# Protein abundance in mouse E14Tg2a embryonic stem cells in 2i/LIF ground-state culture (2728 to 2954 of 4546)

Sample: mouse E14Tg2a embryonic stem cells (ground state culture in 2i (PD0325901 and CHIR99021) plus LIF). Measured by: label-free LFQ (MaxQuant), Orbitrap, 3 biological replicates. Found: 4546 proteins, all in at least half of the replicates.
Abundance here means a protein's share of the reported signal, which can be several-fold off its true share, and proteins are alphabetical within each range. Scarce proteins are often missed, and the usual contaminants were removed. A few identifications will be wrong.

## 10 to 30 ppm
• Abhd10 (Palmitoyl-protein thioesterase ABHD10, mitochondrial) [Q6PE15]
• Acadsb (Short/branched chain specific acyl-CoA dehydrogenase, mitochondrial) [Q9DBL1]
• Aldh3a2 (Aldehyde dehydrogenase family 3 member A2) [P47740]
• Anapc5 (Anaphase-promoting complex subunit 5) [Q8BTZ4]
• Ankrd28 (Serine/threonine-protein phosphatase 6 regulatory ankyrin repeat subunit A) [Q505D1]
• Ap1s1 (AP-1 complex subunit sigma-1A) [P61967]
• Apool (MICOS complex subunit Mic27) [Q78IK4]
• Appl1 (DCC-interacting protein 13-alpha) [Q8K3H0]
• Arfgap1 (ADP-ribosylation factor GTPase-activating protein 1) [Q9EPJ9]
• Arfip1 (Arfaptin-1) [G5E8V9]
• Arhgap12 (Rho GTPase-activating protein 12) [Q8C0D4]
• Arhgap17 (Rho GTPase-activating protein 17) [Q3UIA2]
• Asf1a (Histone chaperone ASF1A) [Q9CQE6]
• Atl3 (Atlastin-3) [Q91YH5]
• Atpaf1 (ATP synthase mitochondrial F1 complex assembly factor 1) [Q811I0]
• Atxn3 (Ataxin-3) [Q9CVD2]
• Aurkb (Aurora kinase B) [O70126]
• Brd3 (Bromodomain-containing protein 3) [Q8K2F0]
• Carhsp1 (Calcium-regulated heat stable protein 1) [Q9CR86]
• Cbl (E3 ubiquitin-protein ligase CBL) [P22682]
• Ccdc88a (Girdin) [Q5SNZ0]
• Ccnt2 (Cyclin-T2) [Q7TQK0]
• Cdc20 (Cell division cycle protein 20 homolog) [Q9JJ66]
• Cdipt (CDP-diacylglycerol--inositol 3-phosphatidyltransferase) [Q8VDP6]
• Cep131 (Centrosomal protein of 131 kDa) [Q62036]
• Chaf1a (Chromatin assembly factor 1 subunit A) [Q9QWF0]
• Cmss1 (Protein CMSS1) [Q9CZT6]
• Cox15 (Heme A synthase COX15) [Q8BJ03]
• Crebbp (Histone lysine acetyltransferase CREBBP) [P45481]
• Crygd (Gamma-crystallin D) [P04342]
• Ctbp1 (C-terminal-binding protein 1) [O88712]
• Ctsc (Dipeptidyl peptidase 1) [P97821]
• Cul4a (Cullin-4A) [Q3TCH7]
• Dcaf8 (DDB1- and CUL4-associated factor 8) [Q8N7N5]
• Dctd (Deoxycytidylate deaminase) [Q8K2D6]
• Dctn6 (Dynactin subunit 6) [Q9WUB4]
• Ddx50 (ATP-dependent RNA helicase DDX50) [Q99MJ9]
• Dhps (Deoxyhypusine synthase) [Q3TXU5]
• Dicer1 (Endoribonuclease Dicer) [Q8R418]
• Dnajc17 (DnaJ homolog subfamily C member 17) [Q91WT4]
• Dpm1 (Dolichol-phosphate mannosyltransferase subunit 1) [O70152]
• Dr1 (Protein Dr1) [Q91WV0]
• Ehmt2 (Histone-lysine N-methyltransferase EHMT2) [Q9Z148]
• Eif1ad (Probable RNA-binding protein EIF1AD) [Q3THJ3]
• Eif2s3y (Eukaryotic translation initiation factor 2 subunit 3, Y-linked) [Q9Z0N2]
• Enoph1 (Enolase-phosphatase E1) [Q8BGB7]
• Epn2 (Epsin-2) [Q8CHU3]
• Ermp1 (Endoplasmic reticulum metallopeptidase 1) [Q3UVK0]
• Espl1 (Separin) [P60330]
• Etnk1 (Ethanolamine kinase 1) [Q9D4V0]
• Exoc3 (Exocyst complex component 3) [Q6KAR6]
• Fam3c (Protein FAM3C) [Q91VU0]
• Fancd2 (Fanconi anemia group D2 protein homolog) [Q80V62]
• Fhl3 (Four and a half LIM domains protein 3) [Q9R059]
• Fkbp6 (Inactive peptidyl-prolyl cis-trans isomerase FKBP6) [Q91XW8]
• Flii (Protein flightless-1 homolog) [Q9JJ28]
• Fnbp1l (Formin-binding protein 1-like) [Q8K012]
• Fnbp4 (Formin-binding protein 4) [Q6ZQ03]
• Gale (UDP-glucose 4-epimerase) [Q8R059]
• Galnt2 (Polypeptide N-acetylgalactosaminyltransferase 2) [Q6PB93]
• Gdf3 (Growth/differentiation factor 3) [Q07104]
• Get4 (Golgi to ER traffic protein 4 homolog) [Q9D1H7]
• Gid8 (Glucose-induced degradation protein 8 homolog) [Q9D7M1]
• Gk (Glycerol kinase) [Q64516]
• Glipr2 (Golgi-associated plant pathogenesis-related protein 1) [Q9CYL5]
• Glrx5 (Glutaredoxin-related protein 5, mitochondrial) [Q80Y14]
• Gm17386 [F6S6M1]
• Gmppa (Mannose-1-phosphate guanylyltransferase regulatory subunit alpha) [Q922H4]
• Gosr2 (Golgi SNAP receptor complex member 2) [O35166]
• Gstm3 (Glutathione S-transferase Mu 3) [P19639]
• Gtf3c4 (General transcription factor 3C polypeptide 4) [Q8BMQ2]
• Gtf3c5 (General transcription factor 3C polypeptide 5) [Q8R2T8]
• Haus3 (HAUS augmin-like complex subunit 3) [Q8QZX2]
• Haus7 (HAUS augmin-like complex subunit 7) [Q8BKT8]
• Hdhd5 (Haloacid dehalogenase-like hydrolase domain-containing 5) [Q91WM2]
• Hibch (3-hydroxyisobutyryl-CoA hydrolase, mitochondrial) [Q8QZS1]
• Hltf (Helicase-like transcription factor) [Q6PCN7]
• Hsdl1 (Inactive hydroxysteroid dehydrogenase-like protein 1) [Q8BTX9]
• Hspa1b/Hspa1a (Heat shock 70 kDa protein 1B) [P17879]
• Ifitm2 (Interferon-induced transmembrane protein 2) [Q99J93]
• Ints10 (Integrator complex subunit 10) [Q8K2A7]
• Ipo8 (Importin-8) [Q7TMY7]
• Iqcb1 (IQ calmodulin-binding motif-containing protein 1) [Q8BP00]
• Irf2bp2 (Interferon regulatory factor 2-binding protein 2) [E9Q1P8]
• Isoc2a (Isochorismatase domain-containing protein 2A) [P85094]
• Jmjd6 (Bifunctional arginine demethylase and lysyl-hydroxylase JMJD6) [Q9ERI5]
• Kpna6 (Importin subunit alpha-7) [O35345]
• L3mbtl2 (Lethal(3)malignant brain tumor-like protein 2) [P59178]
• Lpcat1 (Lysophosphatidylcholine acyltransferase 1) [Q3TFD2]
• Lsm7 (U6 snRNA-associated Sm-like protein LSm7) [Q9CQQ8]
• Map2k2 (Dual specificity mitogen-activated protein kinase kinase 2) [Q63932]
• Map2k4 (Dual specificity mitogen-activated protein kinase kinase 4) [P47809]
• Mapk14 (Mitogen-activated protein kinase 14) [P47811]
• Mapk3 (Mitogen-activated protein kinase 3) [Q63844]
• Mccc2 (Methylcrotonoyl-CoA carboxylase beta chain, mitochondrial) [Q3ULD5]
• Mcm3ap (Germinal-center associated nuclear protein) [Q9WUU9]
• Med1 (Mediator of RNA polymerase II transcription subunit 1) [Q925J9]
• Med17 (Mediator of RNA polymerase II transcription subunit 17) [Q8VCD5]
• Med20 (Mediator of RNA polymerase II transcription subunit 20) [Q9R0X0]
• Mfn1 (Mitofusin-1) [Q811U4]
• Mia3 (Transport and Golgi organization protein 1 homolog) [Q8BI84]
• Mien1 (Migration and invasion enhancer 1) [Q9CQ86]
• Mkrn1 (E3 ubiquitin-protein ligase makorin-1) [Q9QXP6]
• Mogs (Mannosyl-oligosaccharide glucosidase) [Q80UM7]
• Morc1 (MORC family CW-type zinc finger protein 1) [Q9WVL5]
• Mrpl17 (Large ribosomal subunit protein bL17m) [Q9D8P4]
• Mrpl19 (Large ribosomal subunit protein bL19m) [Q9D338]
• Mrpl2 (Large ribosomal subunit protein uL2m) [Q9D773]
• Mrpl20 (Large ribosomal subunit protein bL20m) [Q9CQL4]
• Mrpl32 (Large ribosomal subunit protein bL32m) [Q9DCI9]
• Mrpl46 (Large ribosomal subunit protein mL46) [Q9EQI8]
• Mrpl49 (Large ribosomal subunit protein mL49) [Q9CQ40]
• Mrpl55 (Large ribosomal subunit protein mL55) [Q9CZ83]
• Mrps15 (Small ribosomal subunit protein uS15m) [Q9DC71]
• Mrps16 (Small ribosomal subunit protein bS16m) [Q9CPX7]
• Mrps18b (Small ribosomal subunit protein mS40) [Q99N84]
• Mrps25 (Small ribosomal subunit protein mS25) [Q9D125]
• Mrps26 (Small ribosomal subunit protein mS26) [Q80ZS3]
• Mrps30 (Large ribosomal subunit protein mL65) [Q9D0G0]
• Msi1 (RNA-binding protein Musashi homolog 1) [Q61474]
• Msmo1 (Methylsterol monooxygenase 1) [Q9CRA4]
• Mtatp6 (ATP synthase F(0) complex subunit a) [P00848]
• Naxd (ATP-dependent (S)-NAD(P)H-hydrate dehydratase) [Q9CZ42]
• Nbn (Nibrin) [Q9R207]
• Ncbp2 (Nuclear cap-binding protein subunit 2) [Q9CQ49]
• Ndufb11 (NADH dehydrogenase [ubiquinone] 1 beta subcomplex subunit 11, mitochondrial) [O09111]
• Ndufb7 (NADH dehydrogenase [ubiquinone] 1 beta subcomplex subunit 7) [Q9CR61]
• Ndufs7 (NADH dehydrogenase [ubiquinone] iron-sulfur protein 7, mitochondrial) [Q9DC70]
• Ndufv2 (NADH dehydrogenase [ubiquinone] flavoprotein 2, mitochondrial) [Q9D6J6]
• Necap1 (Adaptin ear-binding coat-associated protein 1) [Q9CR95]
• Nrm (Nurim) [Q8VC65]
• Nsrp1 (Nuclear speckle splicing regulatory protein 1) [Q5NCR9]
• Nt5c3b (7-methylguanosine phosphate-specific 5'-nucleotidase) [Q3UFY7]
• Nubp1 (Cytosolic Fe-S cluster assembly factor NUBP1) [Q9R060]
• Nudt4 (Diphosphoinositol polyphosphate phosphohydrolase 2) [Q8R2U6]
• Ogfr (Opioid growth factor receptor) [Q99PG2]
• Orc5 (Origin recognition complex subunit 5) [Q9WUV0]
• Osbpl11 (Oxysterol-binding protein-related protein 11) [Q8CI95]
• Oxa1l (Mitochondrial inner membrane protein OXA1L) [Q8BGA9]
• P3h1 (Prolyl 3-hydroxylase 1) [Q3V1T4]
• Paip1 (Polyadenylate-binding protein-interacting protein 1) [Q8VE62]
• Palld (Palladin) [Q9ET54]
• Patz1 (POZ (BTB) and AT hook-containing zinc finger 1) [Q5NBY9]
• Pdpk1 (3-phosphoinositide-dependent protein kinase 1) [Q9Z2A0]
• Pex14 (Peroxisomal membrane protein PEX14) [Q9R0A0]
• Pgpep1 (Pyroglutamyl-peptidase 1) [Q9ESW8]
• Phip (PH-interacting protein) [Q8VDD9]
• Pih1d1 (PIH1 domain-containing protein 1) [Q9CQJ2]
• Plekhg5 (Pleckstrin homology domain-containing family G member 5) [Q66T02]
• Pmm2 (Phosphomannomutase 2) [Q9Z2M7]
• Pold3 (DNA polymerase delta subunit 3) [Q9EQ28]
• Pole4 (DNA polymerase epsilon subunit 4) [Q9CQ36]
• Polr1f (DNA-directed RNA polymerase I subunit RPA43) [Q78WZ7]
• Ppp2ca (Serine/threonine-protein phosphatase 2A catalytic subunit alpha isoform) [P63330]
• Ppp2r5e (Serine/threonine-protein phosphatase 2A 56 kDa regulatory subunit epsilon isoform) [Q61151]
• Ppp3cb (Serine/threonine-protein phosphatase 2B catalytic subunit beta isoform) [P48453]
• Psmc3ip (Homologous-pairing protein 2 homolog) [O35047]
• Psmf1 (Proteasome inhibitor PI31 subunit) [Q8BHL8]
• Psmg4 (Proteasome assembly chaperone 4) [P0C7N9]
• Ptk2 (Focal adhesion kinase 1) [P34152]
• Ptpn1 (Tyrosine-protein phosphatase non-receptor type 1) [P35821]
• Pwwp3a (PWWP domain-containing DNA repair factor 3A) [Q6DID5]
• Rab35 (Ras-related protein Rab-35) [Q6PHN9]
• Raf1 (RAF proto-oncogene serine/threonine-protein kinase) [Q99N57]
• Rala (Ras-related protein Ral-A) [P63321]
• Rap1gds1 (Rap1 GTPase-GDP dissociation stimulator 1) [E9Q912]
• Rbbp9 (Serine hydrolase RBBP9) [O88851]
• Rbm42 (RNA-binding protein 42) [Q91V81]
• Rbm5 (RNA-binding protein 5) [Q91YE7]
• Rer1 (Protein RER1) [Q9CQU3]
• Rex1bd (Required for excision 1-B domain-containing protein) [Q9CYZ6]
• Rfx1 (MHC class II regulatory factor RFX1) [P48377]
• Rida (2-iminobutanoate/2-iminopropanoate deaminase) [P52760]
• Rras2 (Ras-related protein R-Ras2) [P62071]
• Rrp8 (Ribosomal RNA-processing protein 8) [Q9DB85]
• Sacs (Sacsin) [Q9JLC8]
• Sall1 (Sal-like protein 1) [Q9ER74]
• Sec16a (Protein transport protein Sec16A) [E9QAT4]
• Sec24b (SEC24 homolog B, COPII coat complex component) [Q80ZX0]
• Sec63 (Translocation protein SEC63 homolog) [Q8VHE0]
• Slc4a1ap (Solute carrier family 4 (anion exchanger), member 1, adaptor protein) [E9PX68]
• Slfn9 (Schlafen family member 9) [B1ARD6]
• Smap1 (Stromal membrane-associated protein 1) [Q91VZ6]
• Snf8 (Vacuolar-sorting protein SNF8) [Q9CZ28]
• Sox15 (Transcription factor SOX-15) [P43267]
• Sp1 (Transcription factor Sp1) [O89090]
• Spen (Msx2-interacting protein) [Q62504]
• Src (Proto-oncogene tyrosine-protein kinase Src) [P05480]
• Stx12 (Syntaxin-12) [Q9ER00]
• Sugp1 (SURP and G-patch domain-containing protein 1) [Q8CH02]
• Supt4h1a/Supt4h1b (Transcription elongation factor SPT4-A) [P63271]
• Taco1 (Translational activator of cytochrome c oxidase 1) [Q8K0Z7]
• Taf15 (TAF15 RNA polymerase II, TATA box binding protein (TBP)-associated factor) [Q8BQ46]
• Tars2 (Threonine--tRNA ligase, mitochondrial) [Q3UQ84]
• Tbce (Tubulin-specific chaperone E) [Q8CIV8]
• Tcl1a (T-cell leukemia/lymphoma protein 1A) [P56280]
• Tefm (Transcription elongation factor, mitochondrial) [Q5SSK3]
• Thyn1 (Thymocyte nuclear protein 1) [Q91YJ3]
• Tkfc (Triokinase/FMN cyclase) [Q8VC30]
• Tmem165 (Putative divalent cation/proton antiporter TMEM165) [P52875]
• Tmem256 (Transmembrane protein 256) [Q5F285]
• Tmem87a (Transmembrane protein 87A) [Q8BXN9]
• Tmsb10 (Thymosin beta-10) [Q6ZWY8]
• Tmx3 (Protein disulfide-isomerase TMX3) [Q8BXZ1]
• Toe1 (Target of EGR1 protein 1) [Q9D2E2]
• Tor1aip2 (Torsin-1A-interacting protein 2) [Q8BYU6]
• Trmt6 (tRNA (adenine(58)-N(1))-methyltransferase non-catalytic subunit TRM6) [Q8CE96]
• Ttc4 (Tetratricopeptide repeat protein 4) [Q8R3H9]
• Tubgcp2 (Gamma-tubulin complex component 2) [Q921G8]
• Tut1 (Speckle targeted PIP5K1A-regulated poly(A) polymerase) [Q8R3F9]
• Txlng (Gamma-taxilin) [Q8BHN1]
• Txnl4a (Thioredoxin-like protein 4A) [P83877]
• Unc119 (Protein unc-119 homolog A) [Q9Z2R6]
• Ung (Uracil-DNA glycosylase) [P97931]
• Uri1 (Unconventional prefoldin RPB5 interactor) [Q3TLD5]
• Usp34 (Ubiquitin carboxyl-terminal hydrolase 34) [Q6ZQ93]
• Usp36 (Ubiquitin carboxyl-terminal hydrolase 36) [B1AQJ2]
• Usp47 (Ubiquitin carboxyl-terminal hydrolase 47) [Q8BY87]
• Usp8 (Ubiquitin carboxyl-terminal hydrolase 8) [Q80U87]
• Vamp8 (Vesicle-associated membrane protein 8) [O70404]
• Vma22 (Vacuolar ATPase assembly protein VMA22) [Q8VE99]
• Vps28 (Vacuolar protein sorting-associated protein 28 homolog) [Q9D1C8]
• Vps52 (Vacuolar protein sorting-associated protein 52 homolog) [Q8C754]
• Wdr4 (tRNA (guanine-N(7)-)-methyltransferase non-catalytic subunit WDR4) [Q9EP82]
• Wrnip1 (ATPase WRNIP1) [Q91XU0]
• Znf706 (Zinc finger protein 706) [Q9D115]
• Zng1 (Zinc-regulated GTPase metalloprotein activator 1) [Q8VEH6]